## plin-1 – Perilipin-1 homolog, Caenorhabditis elegans

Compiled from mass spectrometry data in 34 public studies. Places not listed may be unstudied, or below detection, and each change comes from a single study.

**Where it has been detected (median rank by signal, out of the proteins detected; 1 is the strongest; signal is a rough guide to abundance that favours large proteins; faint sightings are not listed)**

- dauer larva — no. 130 of 3100 (1 study)
- embryo — no. 160 of 1900 (1 study)
- whole organism — no. 380 of 3800 (7 studies, 210 to 930)
- whole animal — no. 420 of 4300 (5 studies, 350 to 1000)
- intestine — no. 340 of 2100 (1 study)
- larva — no. 450 of 3300 (1 study)
- germline — no. 230 of 720 (1 study)
- whole body — no. 620 of 5100 (9 studies, middle half 550 to 940)
- young adult — no. 510 of 3000 (4 studies, 480 to 680)
- whole worm — no. 420 of 1400 (1 study)
- gravid adult — no. 810 of 3400 (1 study)
- gonad — no. 710 of 2500 (1 study)
- L4 larva — no. 960 of 3800 (2 studies, 910 to 1000)
- adult worm — no. 780 of 2100 (1 study)

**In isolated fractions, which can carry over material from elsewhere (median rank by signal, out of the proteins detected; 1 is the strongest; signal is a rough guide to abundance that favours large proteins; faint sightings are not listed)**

- whole-animal lysate, soluble fraction — no. 76 of 4000 (1 study)
- whole-animal lysate, insoluble fraction — no. 76 of 2700 (1 study)
- whole animal, polysomes — no. 470 of 2900 (1 study)
- L4 larva, mitochondria — no. 910 of 5900 (1 study)
- whole animal, insoluble fraction — no. 1000 of 3900 (1 study)

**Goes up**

- single whole adult Caenorhabditis elegans worms; adult day 10 vs adult day 1: 3-fold (n=10)
- single whole adult Caenorhabditis elegans worms; adult day 5 vs adult day 1: 2.3-fold (n=11)
- single whole aged Caenorhabditis elegans worms; mobility class C vs mobility class A: 2.1-fold (n=10)
- single whole aged Caenorhabditis elegans worms; mobility class C vs mobility class B: 2-fold (n=10)
- insoluble fraction of lysate from non-synchronized hsp-17 deletion Caenorhabditis elegans heated at 37 °C; added Sip1 vs no added chaperone: 1.8-fold (n=4)
- 1-day-old adult Caenorhabditis elegans sek-1 mutant worms; cisplatin (300 ug/ml, 6 h) vs untreated, in sek-1 mutants: 1.4-fold (n=4)

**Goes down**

- whole daf-2(e1370) mutant Caenorhabditis elegans larvae; L3 larvae (exiting dauer) vs dauer larvae: 4.7-fold (n=3)
- insoluble protein aggregates from Caenorhabditis elegans; day 6 vs day 0, wild type: 1.7-fold (n=3)
- whole adult Caenorhabditis elegans wild-type N2 worms; Pseudomonas aeruginosa PA14 infection vs E. coli OP50 in wild-type worms: 2.4-fold (n=5)

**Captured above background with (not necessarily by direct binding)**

- GFP-Trap pull-downs from Caenorhabditis elegans; GCN-1 pull-down vs N2 control: 87-fold (n=3)

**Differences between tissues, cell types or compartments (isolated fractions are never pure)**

- Caenorhabditis elegans; gonad vs intestine, single-worm tissue: 4.4-fold lower (n=6)
- Caenorhabditis elegans; gonad vs intestine, tissue pooled from five worms: 2.2-fold lower (n=4)